Homo sapiens CD2 (T-cell surface antigen CD2)

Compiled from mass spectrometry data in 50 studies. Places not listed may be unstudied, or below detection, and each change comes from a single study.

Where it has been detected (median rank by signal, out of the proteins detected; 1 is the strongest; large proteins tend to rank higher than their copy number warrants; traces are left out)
CD8+ T cell clones; no. 330 of 2800 (1 study)
CD4+ CAR-T cells; no. 570 of 5100 (1 study)
T cells; no. 740 of 4400 (5 studies, 340 to 2300)
CD8+ CAR-T cells; no. 1000 of 6400 (1 study)
CD4+ T cells; no. 1000 of 5200 (4 studies, 830 to 1100)
induced regulatory T cells; no. 1100 of 3500 (1 study)
CD3+ T cells; no. 1000 of 3100 (1 study)
activated CD4+ T cells; no. 1100 of 3400 (1 study)
CD4+CCR6+ T cells; no. 1500 of 5000 (1 study)
CD8+ T cells; no. 1000 of 2400 (4 studies, 440 to 1400)
SK-N-BE(2) cells; no. 2000 of 7600 (1 study)
regulatory T cells; no. 1300 of 3100 (1 study)
conventional CD4+ T cells; no. 1300 of 3000 (1 study)
naive T cells; no. 2000 of 5400 (1 study)
memory T cells; no. 2100 of 5500 (1 study)
peripheral blood mononuclear cells; no. 2200 of 6100 (2 studies, 1900 to 2500)
bronchoalveolar lavage fluid; no. 2200 of 4600 (1 study)
kidney; no. 1800 of 2900 (1 study)
Jurkat cells; no. 2800 of 6700 (10 studies, middle half 2100 to 3600)
T-ALL cells; no. 2700 of 4800 (2 studies, 1400 to 4000)
head and neck squamous cell carcinoma tumor; no. 3800 of 9200 (1 study)
pleura; no. 3100 of 5500 (1 study)
lymphoma cell lines; no. 4300 of 9100 (1 study)
MOLT-4 cells; no. 3500 of 5600 (2 studies, 3400 to 3600)
colorectal tumor; no. 6800 of 10000 (1 study)

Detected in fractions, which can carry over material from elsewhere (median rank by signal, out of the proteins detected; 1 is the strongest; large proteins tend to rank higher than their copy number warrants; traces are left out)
CD4+ T cells, cell surface; no. 12 of 420 (1 study)
EBV B lymphoblastoid cells, cell surface; no. 93 of 2700 (1 study)
regulatory T cells, extracellular vesicles; no. 100 of 840 (1 study)
CD4+ T cells, extracellular vesicles; no. 150 of 1000 (1 study)
natural killer cells, extracellular vesicles; no. 130 of 700 (1 study)
Jurkat cells, extracellular vesicles; no. 340 of 3100 (2 studies, 230 to 460)
KE-37 cells, centrosomes; no. 650 of 3000 (1 study)

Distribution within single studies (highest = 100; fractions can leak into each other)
EBV B lymphoblastoid cells cell surface 100
COG-LL-317 cells 100, HPB-ALL cells 85, Jurkat cells 84, MOLT-3 cells 71, down to COG-LL-394h cells 2
Jurkat cells 100, LNCaP cells 1

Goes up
large extracellular vesicles isolated from blood plasma of healthy adults | 7 days storage vs immediate processing, citrate tube | quantified only in Citrate 7 d (n=3)
human CD4+ T cells isolated from blood and cultured in vitro | iTreg vs Th0 polarization, both at 5 days | 1.3× (n=3)
liver tissue of adults | autoimmune hepatitis vs metabolic dysfunction-associated steatotic liver disease | 2.5× (n=15)

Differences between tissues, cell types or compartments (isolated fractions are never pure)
Homo sapiens CD4+ T cells | membrane/organelle fraction vs cytosol, resting cells | 3× higher (n=3)
extracellular vesicles from conditioned medium of human Jurkat cells | 30,000 g pellet vs 10,000 g pellet | 1.8× higher (n=3)
extracellular vesicles from conditioned medium of human Jurkat cells | 100,000 g pellet vs 10,000 g pellet | 2.7× higher (n=3)
Homo sapiens cell surface | RS4;11 B-ALL cells vs EBV B lymphoblastoid cells | quantified only in EBV B cells (n=3)